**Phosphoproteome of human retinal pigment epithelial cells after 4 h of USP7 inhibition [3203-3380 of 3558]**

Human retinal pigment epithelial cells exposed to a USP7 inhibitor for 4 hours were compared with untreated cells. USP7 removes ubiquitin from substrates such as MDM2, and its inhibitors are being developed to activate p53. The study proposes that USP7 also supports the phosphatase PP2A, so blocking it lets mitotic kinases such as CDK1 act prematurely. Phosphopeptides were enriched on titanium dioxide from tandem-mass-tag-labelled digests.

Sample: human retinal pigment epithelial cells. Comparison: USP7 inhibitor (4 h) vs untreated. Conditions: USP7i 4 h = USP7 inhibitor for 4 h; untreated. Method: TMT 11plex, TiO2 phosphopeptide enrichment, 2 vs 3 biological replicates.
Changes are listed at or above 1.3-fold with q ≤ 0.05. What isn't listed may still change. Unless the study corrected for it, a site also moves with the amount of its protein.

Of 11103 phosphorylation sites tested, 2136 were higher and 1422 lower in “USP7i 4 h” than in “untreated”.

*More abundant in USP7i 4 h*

| gene | site | accession | name | factor | replicates agreeing |
| --- | --- | --- | --- | --- | --- |
| NELFA | S233 | Q9H3P2 | Negative elongation factor A | 1.4x | 2/2 |
| SMG6 | S438 | Q86US8 | Telomerase-binding protein EST1A | 1.4x | 2/2 |
| IRS1 | S636 | P35568 | Insulin receptor substrate 1 | 1.4x | 2/2 |
| SRRM2 | S846 | Q9UQ35 | Serine/arginine repetitive matrix protein 2 | 1.4x | 2/2 |
| NDE1 | S307 | Q9NXR1 | Nuclear distribution protein nudE homolog 1 | 1.4x | 2/2 |
| TBC1D10B | T148 | Q4KMP7 | TBC1 domain family member 10B | 1.4x | 2/2 |
| TRIM25 | T91 | Q14258 | E3 ubiquitin/ISG15 ligase TRIM25 | 1.4x | 2/2 |
| KLC4 | S519 | Q9NSK0 | Kinesin light chain 4 | 1.4x | 2/2 |
| RBM33 | S973 | Q96EV2 | RNA-binding protein 33 | 1.4x | 2/2 |
| TRIM28 | S473 | Q13263 | Transcription intermediary factor 1-beta | 1.4x | 2/2 |
| RHBDF1 | S8 | Q96CC6 | Inactive rhomboid protein 1 | 1.4x | 2/2 |
| CEP170 | S1167 | Q5SW79 | Centrosomal protein of 170 kDa | 1.4x | 2/2 |
| MARCKSL1 | T85 | P49006 | MARCKS-related protein | 1.4x | 2/2 |
| ZMYND8 | S425 | Q9ULU4 | MYND-type zinc finger-containing chromatin reader ZMYND8 | 1.4x | 2/2 |
| ARHGAP5 | S1202 | Q13017 | Rho GTPase-activating protein 5 | 1.4x | 2/2 |
| ATP5IF1 | S63 | Q9UII2 | ATPase inhibitor, mitochondrial | 1.4x | 2/2 |
| MAP1A | S1812 | P78559 | Microtubule-associated protein 1A | 1.4x | 2/2 |
| CTNND1 | T916 and/or S920 | O60716 | Catenin delta-1 | 1.4x | 2/2 |
| IFI16 | T448 | Q16666 | Gamma-interferon-inducible protein 16 | 1.4x | 2/2 |
| SCN2A | S1185 | Q99250 | Sodium channel protein type 2 subunit alpha | 1.4x | 2/2 |
| PKP2 | S151 | Q99959 | Plakophilin-2 | 1.4x | 2/2 |
| CAMSAP2 | S1319 | Q08AD1 | Calmodulin-regulated spectrin-associated protein 2 | 1.4x | 2/2 |
| NOLC1 | S686 | Q14978 | Nucleolar and coiled-body phosphoprotein 1 | 1.4x | 2/2 |
| NCAPH | S87 | Q15003 | Condensin complex subunit 2 | 1.4x | 2/2 |
| ZYX | S344 | Q15942 | Zyxin | 1.4x | 2/2 |
| OSBPL3 | S200 | Q9H4L5 | Oxysterol-binding protein-related protein 3 | 1.4x | 2/2 |
| DHX38 | S234 | Q92620 | Pre-mRNA-splicing factor ATP-dependent RNA helicase PRP16 | 1.4x | 2/2 |
| CPSF7 | S60 | Q8N684 | Cleavage and polyadenylation specificity factor subunit 7 | 1.4x | 2/2 |
| CTNND1 | S857 | O60716 | Catenin delta-1 | 1.4x | 2/2 |
| PARVA | T3 | Q9NVD7 | Alpha-parvin | 1.4x | 2/2 |
| PSMB4 | S26 | P28070 | Proteasome subunit beta type-4 | 1.4x | 2/2 |
| SAMD1 | S161 | Q6SPF0 | Sterile alpha motif domain-containing protein 1 | 1.4x | 2/2 |
| GCN1 | S786 | Q92616 | Stalled ribosome sensor GCN1 | 1.4x | 2/2 |
| MTCL1 | S1387 | Q9Y4B5 | Microtubule cross-linking factor 1 | 1.4x | 2/2 |
| TRIM28 | S479 | Q13263 | Transcription intermediary factor 1-beta | 1.4x | 2/2 |
| ZFC3H1 | T766 | O60293 | Zinc finger C3H1 domain-containing protein | 1.4x | 2/2 |
| SACS | S4264 | Q9NZJ4 | Sacsin | 1.4x | 2/2 |
| PDLIM7 | S247 | Q9NR12 | PDZ and LIM domain protein 7 | 1.4x | 2/2 |
| GLYR1 | S130 | Q49A26 | Cytokine-like nuclear factor N-PAC | 1.4x | 2/2 |
| N4BP1 | T242 | O75113 | NEDD4-binding protein 1 | 1.4x | 2/2 |
| CDCA5 | S33 | Q96FF9 | Sororin | 1.4x | 2/2 |
| CDC20 | T106 | Q12834 | Cell division cycle protein 20 homolog | 1.4x | 2/2 |
| CIAPIN1 | S170 | Q6FI81 | Anamorsin | 1.4x | 2/2 |
| TRIOBP | S1955 | Q9H2D6 | TRIO and F-actin-binding protein | 1.4x | 2/2 |
| ARHGEF11 | S17 | O15085 | Rho guanine nucleotide exchange factor 11 | 1.4x | 2/2 |
| PATL1 | S184 | Q86TB9 | Protein PAT1 homolog 1 | 1.4x | 2/2 |
| FASN | S974 | P49327 | Fatty acid synthase | 1.4x | 2/2 |
| MELK | S356 | Q14680 | Maternal embryonic leucine zipper kinase | 1.4x | 2/2 |
| PRXL2C | S12 | Q7RTV5 | Peroxiredoxin-like 2C | 1.4x | 2/2 |
| BCLAF1 | S264 | Q9NYF8 | Bcl-2-associated transcription factor 1 | 1.4x | 2/2 |
| PML | S408 | P29590 | Protein PML | 1.4x | 2/2 |
| SPECC1L | T865 | Q69YQ0 | Cytospin-A | 1.4x | 2/2 |
| COBLL1 | S256 | Q53SF7 | Cordon-bleu protein-like 1 | 1.4x | 2/2 |
| SLC4A1AP | S460 | Q9BWU0 | Kanadaptin | 1.4x | 2/2 |
| GNL3L | S465 | Q9NVN8 | Guanine nucleotide-binding protein-like 3-like protein | 1.4x | 2/2 |
| RPS3 | T242 | P23396 | Small ribosomal subunit protein uS3 | 1.4x | 2/2 |
| ZC3H3 | S383 | Q8IXZ2 | Zinc finger CCCH domain-containing protein 3 | 1.4x | 2/2 |
| TBC1D15 | S675 | Q8TC07 | TBC1 domain family member 15 | 1.4x | 2/2 |
| SLAIN2 | S63 | Q9P270 | SLAIN motif-containing protein 2 | 1.4x | 2/2 |
| NFIX | S288 | Q14938 | Nuclear factor 1 X-type | 1.4x | 2/2 |
| MAST4/MAST2/MAST1 | S1438 | O15021 | Microtubule-associated serine/threonine-protein kinase 4 | 1.4x | 2/2 |
| BCL9L | S118 | Q86UU0 | B-cell CLL/lymphoma 9-like protein | 1.4x | 2/2 |
| NUFIP2 | S655 | Q7Z417 | FMR1-interacting protein NUFIP2 | 1.4x | 2/2 |
| STMN1/STMN2 | S46 | P16949 | Stathmin | 1.4x | 2/2 |
| RBM14 | S244 | Q96PK6 | RNA-binding protein 14 | 1.4x | 2/2 |
| MN1 | S1007 | Q10571 | Transcriptional activator MN1 | 1.4x | 2/2 |
| SPATS2 | S219 | Q86XZ4 | Spermatogenesis-associated serine-rich protein 2 | 1.4x | 2/2 |
| AHNAK2 | S447 | Q8IVF2 | Protein AHNAK2 | 1.4x | 2/2 |
| HSPA1B/HSPA1A | T636 | P0DMV9 | Heat shock 70 kDa protein 1B | 1.4x | 2/2 |
| TMEM184B | S388 | Q9Y519 | Transmembrane protein 184B | 1.4x | 2/2 |
| CTTN | T24 | Q14247 | Src substrate cortactin | 1.4x | 2/2 |
| PPP1R12A | S299 | O14974 | Protein phosphatase 1 regulatory subunit 12A | 1.4x | 2/2 |
| EPS8 | S685 | Q12929 | Epidermal growth factor receptor kinase substrate 8 | 1.4x | 2/2 |
| HDGFL2 | S454 | Q7Z4V5 | Hepatoma-derived growth factor-related protein 2 | 1.4x | 2/2 |
| ANXA2 | S184 | P07355 | Annexin A2 | 1.4x | 2/2 |
| HAUS6 | S906 | Q7Z4H7 | HAUS augmin-like complex subunit 6 | 1.4x | 2/2 |
| PALM2AKAP2 | S443 | Q9Y2D5 | PALM2-AKAP2 fusion protein | 1.4x | 2/2 |
| PBXIP1 | S43 | Q96AQ6 | Pre-B-cell leukemia transcription factor-interacting protein 1 | 1.4x | 2/2 |
| TNKS1BP1 | S1158 | Q9C0C2 | 182 kDa tankyrase-1-binding protein | 1.4x | 2/2 |
| ALDOA | S39 | P04075 | Fructose-bisphosphate aldolase A | 1.4x | 2/2 |
| ARHGDIA | S34 | P52565 | Rho GDP-dissociation inhibitor 1 | 1.4x | 2/2 |
| KANK2 | S356 | Q63ZY3 | KN motif and ankyrin repeat domain-containing protein 2 | 1.4x | 2/2 |
| ARHGEF1 | S10 | Q92888 | Rho guanine nucleotide exchange factor 1 | 1.4x | 2/2 |
| GBF1 | T1338 | Q92538 | Golgi-specific brefeldin A-resistance guanine nucleotide exchange factor 1 | 1.4x | 2/2 |
| ARHGAP5 | S1218 | Q13017 | Rho GTPase-activating protein 5 | 1.4x | 2/2 |
| KCTD12 | T196 | Q96CX2 | BTB/POZ domain-containing protein KCTD12 | 1.4x | 2/2 |
| SAFB | S383 and/or S384 | Q15424 | Scaffold attachment factor B1 | 1.4x | 2/2 |
| ARHGEF12 | S637 | Q9NZN5 | Rho guanine nucleotide exchange factor 12 | 1.4x | 2/2 |
| PHLDB1 | S443 | Q86UU1 | Pleckstrin homology-like domain family B member 1 | 1.4x | 2/2 |
| ITSN1 | S203 | Q15811 | Intersectin-1 | 1.4x | 2/2 |
| MTA2 | S587 | O94776 | Metastasis-associated protein MTA2 | 1.4x | 2/2 |
| ERBIN | S1140 | Q96RT1 | Erbin | 1.4x | 2/2 |
| CLASP1 | S1223 | Q7Z460 | CLIP-associating protein 1 | 1.4x | 2/2 |
| ACIN1 | S714 | Q9UKV3 | Apoptotic chromatin condensation inducer in the nucleus | 1.4x | 2/2 |
| BET1L | S9 | Q9NYM9 | BET1-like protein | 1.4x | 2/2 |
| IER3 | S31 | P46695 | Radiation-inducible immediate-early gene IEX-1 | 1.4x | 2/2 |
| TASOR | S699 | Q9UK61 | Protein TASOR | 1.4x | 2/2 |
| AHNAK | S793 | Q09666 | Neuroblast differentiation-associated protein AHNAK | 1.4x | 2/2 |
| PKN1 | S374 | Q16512 | Serine/threonine-protein kinase N1 | 1.4x | 2/2 |
| OXR1 | S201 | Q8N573 | Oxidation resistance protein 1 | 1.4x | 2/2 |
| PPP1R13L | S567 | Q8WUF5 | RelA-associated inhibitor | 1.4x | 2/2 |
| ITPR3 | S942 | Q14573 | Inositol 1,4,5-trisphosphate-gated calcium channel ITPR3 | 1.4x | 2/2 |
| MAP1B | S1443 | P46821 | Microtubule-associated protein 1B | 1.4x | 2/2 |
| LMNA | S5 | P02545 | Prelamin-A/C | 1.4x | 2/2 |
| KIAA1671 | S1800 | Q9BY89 | Uncharacterized protein KIAA1671 | 1.4x | 2/2 |
| SOS1 | S1137 | Q07889 | Son of sevenless homolog 1 | 1.4x | 2/2 |
| ZCCHC9 | S28 | Q8N567 | Zinc finger CCHC domain-containing protein 9 | 1.4x | 2/2 |
| CEP350 | T878 | Q5VT06 | Centrosome-associated protein 350 | 1.4x | 2/2 |
| TACC3 | S71 | Q9Y6A5 | Transforming acidic coiled-coil-containing protein 3 | 1.4x | 2/2 |
| CAV1 | S9 | Q03135 | Caveolin-1 | 1.4x | 2/2 |
| PRRC2A | S808 | P48634 | Protein PRRC2A | 1.4x | 2/2 |
| NSUN5P2/NSUN5 | S143 | Q63ZY6 | Putative methyltransferase NSUN5C | 1.4x | 2/2 |
| CEP170 | S356 | Q5SW79 | Centrosomal protein of 170 kDa | 1.4x | 2/2 |
| KRT8 | S24 | P05787 | Keratin, type II cytoskeletal 8 | 1.4x | 2/2 |
| TOP2B | S1581 | Q02880 | DNA topoisomerase 2-beta | 1.4x | 2/2 |
| EIF4G1 | S1187 | Q04637 | Eukaryotic translation initiation factor 4 gamma 1 | 1.4x | 2/2 |
| PRRC2C | T1244 and/or S1246 | Q9Y520 | Protein PRRC2C | 1.4x | 2/2 |
| POLR3C | S205 | Q9BUI4 | DNA-directed RNA polymerase III subunit RPC3 | 1.4x | 2/2 |
| UBAP2 | S473 | Q5T6F2 | Ubiquitin-associated protein 2 | 1.4x | 2/2 |
| BCAR3 | S290 | O75815 | Breast cancer anti-estrogen resistance protein 3 | 1.4x | 2/2 |
| CIC | S1630 | Q96RK0 | Protein capicua homolog | 1.4x | 2/2 |
| GTSE1 | S187 | Q9NYZ3 | G2 and S phase-expressed protein 1 | 1.4x | 2/2 |
| TP53BP1 | S1430 | Q12888 | TP53-binding protein 1 | 1.4x | 2/2 |
| SAFB2/SAFB | S827 | Q14151 | Scaffold attachment factor B2 | 1.4x | 2/2 |
| CEP170 | S122 | Q5SW79 | Centrosomal protein of 170 kDa | 1.4x | 2/2 |
| MKI67 | T2259 | P46013 | Proliferation marker protein Ki-67 | 1.4x | 2/2 |
| ANXA2/ANXA2P2 | Y30 | P07355 | Annexin A2 | 1.4x | 2/2 |
| CRYBG3 | S1934 | Q68DQ2 | Very large A-kinase anchor protein | 1.4x | 2/2 |
| MAP1A | T504 | P78559 | Microtubule-associated protein 1A | 1.4x | 2/2 |
| TASOR | S694 | Q9UK61 | Protein TASOR | 1.4x | 2/2 |
| LMO7 | S805 | Q8WWI1 | LIM domain only protein 7 | 1.4x | 2/2 |
| AHNAK | S4908 | Q09666 | Neuroblast differentiation-associated protein AHNAK | 1.4x | 2/2 |
| HMGA1 | S36 | P17096 | High mobility group protein HMG-I/HMG-Y | 1.4x | 2/2 |
| ATP2B1 | T1165 | P20020 | Plasma membrane calcium-transporting ATPase 1 | 1.4x | 2/2 |
| RAB11FIP5 | S282 | Q9BXF6 | Rab11 family-interacting protein 5 | 1.4x | 2/2 |
| ACLY | S478 | P53396 | ATP-citrate synthase | 1.4x | 2/2 |
| PHB2 | S293 | Q99623 | Prohibitin-2 | 1.4x | 2/2 |
| PLEKHA6 | S940 | Q9Y2H5 | Pleckstrin homology domain-containing family A member 6 | 1.4x | 2/2 |
| H1-4 | S27 | P10412 | Histone H1.4 | 1.4x | 2/2 |
| MCM6 | S762 | Q14566 | DNA replication licensing factor MCM6 | 1.4x | 2/2 |
| INPP5F | S935 | Q9Y2H2 | Phosphatidylinositide phosphatase SAC2 | 1.4x | 2/2 |
| NKTR | S463 | P30414 | NK-tumor recognition protein | 1.4x | 2/2 |
| FOXO3 | S253 | O43524 | Forkhead box protein O3 | 1.4x | 2/2 |
| SYNM | S1038 | O15061 | Synemin | 1.4x | 2/2 |
| NHSL3 | S979 | Q9P206 | NHS-like protein 3 | 1.4x | 2/2 |
| NUFIP2 | S629 | Q7Z417 | FMR1-interacting protein NUFIP2 | 1.4x | 2/2 |
| EP400 | T1624 | Q96L91 | E1A-binding protein p400 | 1.4x | 2/2 |
| DDX3X | S90 | O00571 | ATP-dependent RNA helicase DDX3X | 1.4x | 2/2 |
| TNS1 | S1281 | Q9HBL0 | Tensin-1 | 1.4x | 2/2 |
| RNF10 | S128 | Q8N5U6 | E3 ubiquitin-protein ligase RNF10 | 1.4x | 2/2 |
| DNTTIP2 | S145 | Q5QJE6 | Deoxynucleotidyltransferase terminal-interacting protein 2 | 1.4x | 2/2 |
| GIGYF2 | S26 | Q6Y7W6 | GRB10-interacting GYF protein 2 | 1.4x | 2/2 |
| MKI67 | S130 | P46013 | Proliferation marker protein Ki-67 | 1.4x | 2/2 |
| MOCS2 | S20 | O96007 | Molybdopterin synthase catalytic subunit | 1.4x | 2/2 |
| LEMD3 | S144 | Q9Y2U8 | Inner nuclear membrane protein Man1 | 1.4x | 2/2 |
| SLC4A7 | S1176 | Q9Y6M7 | Sodium bicarbonate cotransporter 3 | 1.4x | 2/2 |
| ZC3H11A/ZC3H11B | S758 | O75152 | Zinc finger CCCH domain-containing protein 11A | 1.4x | 2/2 |
| AHNAK | T4430 | Q09666 | Neuroblast differentiation-associated protein AHNAK | 1.4x | 2/2 |
| ITPRID2 | S746 | P28290 | Protein ITPRID2 | 1.4x | 2/2 |
| SH3BP4 | S246 | Q9P0V3 | SH3 domain-binding protein 4 | 1.4x | 2/2 |
| TMF1 | S72 | P82094 | TATA element modulatory factor | 1.4x | 2/2 |
| NHERF2 | S303 | Q15599 | Na(+)/H(+) exchange regulatory cofactor NHE-RF2 | 1.4x | 2/2 |
| CROCC | S1451 and/or S1460 | Q5TZA2 | Rootletin | 1.4x | 2/2 |
| HNRNPUL2 | S168 | Q1KMD3 | Heterogeneous nuclear ribonucleoprotein U-like protein 2 | 1.4x | 2/2 |
| ARHGEF2 | S648 | Q92974 | Rho guanine nucleotide exchange factor 2 | 1.4x | 2/2 |
| RBM10 | S50 | P98175 | RNA-binding protein 10 | 1.4x | 2/2 |
| DDX3X/DDX3Y | S71 | O00571 | ATP-dependent RNA helicase DDX3X | 1.4x | 2/2 |
| MAP1B | T1949 | P46821 | Microtubule-associated protein 1B | 1.4x | 2/2 |
| POLA1 | S209 | P09884 | DNA polymerase alpha catalytic subunit | 1.4x | 2/2 |
| NIFK | T234 and/or T238 | Q9BYG3 | MKI67 FHA domain-interacting nucleolar phosphoprotein | 1.4x | 2/2 |
| SMG1 | S34 | Q96Q15 | Serine/threonine-protein kinase SMG1 | 1.4x | 2/2 |
| VIM | S73 | P08670 | Vimentin | 1.4x | 2/2 |
| PALM2AKAP2 | S632 | Q9Y2D5 | PALM2-AKAP2 fusion protein | 1.4x | 2/2 |
| UTP14A | S437 | Q9BVJ6 | U3 small nucleolar RNA-associated protein 14 homolog A | 1.4x | 2/2 |
| THRAP3 | S444 | Q9Y2W1 | Thyroid hormone receptor-associated protein 3 | 1.4x | 2/2 |
| NT5C | S182 | Q8TCD5 | 5'(3')-deoxyribonucleotidase, cytosolic type | 1.4x | 2/2 |
| PLEKHA5 | S410 | Q9HAU0 | Pleckstrin homology domain-containing family A member 5 | 1.4x | 2/2 |
| RIPK2 | S363 | O43353 | Receptor-interacting serine/threonine-protein kinase 2 | 1.4x | 2/2 |